== Gallus gallus LRRC8D Leucine rich repeat containing 8 VRAC subunit D ==

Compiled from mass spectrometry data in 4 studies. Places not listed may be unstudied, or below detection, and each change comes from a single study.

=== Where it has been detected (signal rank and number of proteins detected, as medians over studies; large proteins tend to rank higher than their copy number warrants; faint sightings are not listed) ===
• DT40 cells [#2300 of 5100 (2 studies, 2100 to 2500)]
• bursa of Fabricius (Gallus gallus with Reticuloendotheliosis virus) [#2600 of 5600 (1 study)]

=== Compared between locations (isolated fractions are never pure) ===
• migrasomes (collagen) vs cell body [Gallus gallus embryo cells]: 2.7x higher (n=3)